Glycerol uptake operon antiterminator regulatory protein (SAOUHSC_01274) in Staphylococcus aureus [Q2FYZ7]

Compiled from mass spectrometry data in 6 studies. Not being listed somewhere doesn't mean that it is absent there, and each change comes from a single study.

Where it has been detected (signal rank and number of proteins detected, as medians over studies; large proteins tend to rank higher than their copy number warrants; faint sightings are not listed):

cultured cells [#800 of 1500 (5 studies, 770 to 920)]

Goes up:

monensin-resistant mutant 2 vs susceptible parent strain — Staphylococcus aureus USA300 JE2 strains grown in Mueller-Hinton broth — 1.5x (n=2)
monensin-resistant mutant 4 vs susceptible parent strain — Staphylococcus aureus USA300 JE2 strains grown in Mueller-Hinton broth — 1.8x (n=2)